Homo sapiens NMRK1 Nicotinamide riboside kinase 1 [Q9NWW6]

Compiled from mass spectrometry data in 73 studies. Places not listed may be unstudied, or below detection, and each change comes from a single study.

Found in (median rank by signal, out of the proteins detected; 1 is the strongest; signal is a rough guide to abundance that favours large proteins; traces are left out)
- skin organoid epidermis | no. 2400 of 7100 (1 study)
- memory T cells | no. 2300 of 5500 (1 study)
- hepatocytes | no. 1900 of 3800 (4 studies, 1800 to 2300)
- primary hepatocytes | no. 2200 of 4900 (3 studies, 960 to 2300)
- cultured adipocytes | no. 2600 of 6000 (1 study)
- mature monocyte-derived dendritic cells | no. 2100 of 3800 (1 study)
- T cells | no. 1900 of 3000 (1 study)
- iPSC-derived macrophages | no. 3200 of 7200 (2 studies, 3000 to 3400)
- cardiac endothelial cells | no. 3500 of 8400 (1 study)
- naive T cells | no. 2800 of 5400 (1 study)
- organotypic epidermis | no. 3200 of 6700 (1 study)
- bone marrow plasma cells | no. 2500 of 3900 (1 study)
- mature monocyte-derived dendritic cells (Homo sapiens with human herpesvirus 1) | no. 2400 of 3800 (1 study)
- MM.1S cells | no. 3300 of 6800 (5 studies, 2100 to 5100)
- monocyte-derived mature dendritic cells | no. 2500 of 3900 (1 study)
- epidermis of skin equivalent | no. 2400 of 3700 (1 study)
- sperm | no. 3300 of 6800 (2 studies, 2900 to 3800)
- liver | no. 2800 of 4900 (9 studies, middle half 2400 to 3200)
- monocyte-derived mature dendritic cells (Homo sapiens with Human alphaherpesvirus 1) | no. 2500 of 3900 (1 study)
- endothelial colony forming cells | no. 3700 of 8300 (1 study)
- liver endothelial cells | no. 3800 of 8400 (1 study)
- jejunal enterocytes | no. 3300 of 6200 (1 study)
- HaCaT cells | no. 3600 of 6800 (2 studies, 2400 to 4900)
- blood outgrowth endothelial cells | no. 4200 of 8300 (1 study)
- jejunal mucosa | no. 3700 of 6400 (1 study)
- aortic endothelial cells | no. 4200 of 8600 (1 study)
- T47D cells | no. 3400 of 5600 (1 study)
- CD4+CCR6+ T cells | no. 3200 of 5000 (1 study)
- lung endothelial cells | no. 4500 of 8500 (1 study)
- brain endothelial cells | no. 4500 of 8500 (1 study)
- placenta barrier model | no. 4200 of 7000 (1 study)
- peripheral blood mononuclear cells | no. 4100 of 6600 (1 study)
- articular chondrocytes | no. 4300 of 7200 (1 study)
- kidney endothelial cells | no. 4800 of 8500 (1 study)
- H441 cells | no. 4600 of 7700 (2 studies, 4400 to 4800)
- lymphoma cell lines | no. 5200 of 9100 (1 study)
- ovarian tumor | no. 5200 of 8900 (1 study)
- GP2d cells | no. 4600 of 6700 (1 study)
- MCF10A cells | no. 4900 of 7500 (2 studies, 3800 to 5900)
- jejunal enteroids | no. 4600 of 6700 (1 study)
- skin fibroblasts | no. 4800 of 7300 (2 studies, 3600 to 6000)
- prostate cancer organoids | no. 4800 of 7100 (1 study)
- HUVEC | no. 5400 of 8900 (2 studies, 4400 to 6400)
- breast | no. 4900 of 7300 (1 study)
- LNCaP cells | no. 5500 of 8800 (1 study)
- SW480 cells | no. 5400 of 8500 (1 study)
- OPM-2 cells | no. 5500 of 8100 (1 study)
- colorectal tumor | no. 6200 of 10000 (1 study)
- MDA-MB-468 cells | no. 6600 of 11000 (1 study)
- NCI-H660 cells | no. 6400 of 9500 (1 study)
- PC-3 cells | no. 6300 of 9000 (1 study)

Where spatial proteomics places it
- cytosol | SGBS preadipocytes

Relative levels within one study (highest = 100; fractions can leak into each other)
- HCC70 cells 100, HCC1937 cells 93, LCC2 cells 73, HCC1954 cells 70, down to SK-BR-3 cells 52
- T47D cells 100, MDA-MB-157 cells 85, SUM149PT cells 83, HCC1419 cells 65, down to CAL-51 cells 29
- HCC1937 cells 100, MDA-MB-468 cells 83, HCC1599 cells 55, HCC2157 cells 55, down to BT-549 cells 32
- TALL-104 cells 100, CCRF-CEM cells 57, SUP-B15 cells 57, COG-LL-355h cells 55, down to 697 cells 14

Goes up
- human stem cell-derived lung alveolar type II epithelial cells | nsp15 H235A EndoU mutant vs wild-type SARS-CoV-2 (72 h) | quantified only in H235A 72h (n=3)
- human stem cell-derived lung alveolar type II epithelial cells | nsp15 K290A EndoU mutant vs wild-type SARS-CoV-2 (72 h) | quantified only in K290A 72h (n=3)
- embryoid bodies differentiated from human HS980 embryonic stem cells vs human HS980 embryonic stem cells | embryoid body differentiation vs undifferentiated stem cells | 1.8× (n=3)
- human HEK293T cells | chronic heat stress 39 °C for 4 days vs 37 °C, Hsp90α knockout | 2.5× (n=3)
- human HEK293T cells | chronic heat stress 39 °C for 1 day vs 37 °C, Hsp90β knockout | 1.7× (n=3)
- human HEK293T cells | chronic heat stress 39 °C for 4 days vs 37 °C, Hsp90β knockout | 2.9× (n=3)
- human IMR90 lung fibroblasts | replicative senescence vs proliferative | 1.7× (n=4)
- human induced pluripotent stem cells differentiated into keratinocytes in culture | day 17 of differentiation vs day 0 | 1.5× (n=5)
- human induced pluripotent stem cells differentiated into keratinocytes in culture | passage 0 vs day 17 of differentiation | 1.6× (n=5)
- human jejunal enteroids derived from adult stem cells | apical-out suspension culture vs Matrigel culture, both in differentiation medium for 6 days | 2.9× (n=4)
- human LNCaP cells grown in charcoal-stripped serum medium | 10 nM R1881 vs ethanol vehicle | 1.5× (n=3)
- human MCF10A cells | TGF-β1 (10 days) vs untreated | 1.6× (n=2)
- human PANC-1 pancreatic cancer cells | RMC-7977 (168 h) vs DMSO | 1.7× (n=3)
- human PC3 cells | compound T (48 h) vs DMSO | 1.6× (n=3)
- human RC-K8 lymphoma cell clones | ZNF217 knockout vs wild type | 1.7× (n=4)
- human ReNcell neural stem cells differentiated into neurons | day 3 vs day 0 of neuronal induction, 2D culture | 1.9× (n=2)
- human ReNcell neural stem cells differentiated into neurons | day 8 vs day 0 of neuronal induction, 2D culture | 1.6× (n=2)
- human ReNcell neural stem cells differentiated into neurons | day 18 vs day 0 of neuronal induction, 2D culture | 2.6× (n=2)
- human ReNcell neural stem cells differentiated into neurons | day 3 vs day 0 of neuronal induction, 3D culture | 1.8× (n=2)
- human ReNcell neural stem cells differentiated into neurons | day 18 vs day 0 of neuronal induction, 3D culture | 2.2× (n=2)

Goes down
- human HEK293T cells | chronic heat stress 39 °C for 1 day vs 37 °C, wild type | 1.9× (n=3)
- human induced pluripotent stem cells 201B7 vs human dermal fibroblasts HDF1388 in culture | iPSC 201B7 vs parental dermal fibroblasts | 5.7× (n=3)
- liver tissue from patients with hepatocellular carcinoma | hepatocellular carcinoma tumor vs adjacent non-tumor tissue | 4× (n=124)
- immune cell-depleted cell pellets (tumor, hepatocyte and stromal cells) from liver tissue of patients with hepatocellular carcinoma | hepatocellular carcinoma tumor vs adjacent non-tumorous liver | 2.6× (n=29)
- early-stage non-small cell lung cancer tumours | large cell neuroendocrine carcinoma vs adenocarcinoma | 1.5× (n=10)
- human MCF7 breast cancer cells | tamoxifen-resistant (TAMR) vs parental, both serum-starved and unstimulated | 1.7× (n=3)
- human MCF7 breast cancer cells | tamoxifen-resistant (TAMR) cells with 4-hydroxytamoxifen vs parental cells in normal medium | 1.6× (n=3)
- in vitro polarized macrophages derived from blood monocytes of healthy donors | M1 polarization (LPS + IFN-gamma) vs M2 polarization (IL-4 + IL-13) | quantified only in M2 macrophages (n=3)
- human PaTu-8988T pancreatic cancer cells | 5 uM brequinar (24 h) vs DMSO | 1.4× (n=3)

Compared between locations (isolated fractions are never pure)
- Homo sapiens CD4+ T cells | nucleus vs cytosol, resting cells | 6.4× lower (n=3)
- Homo sapiens CD4+ T cells | membrane/organelle fraction vs cytosol, resting cells | 5.3× lower (n=3)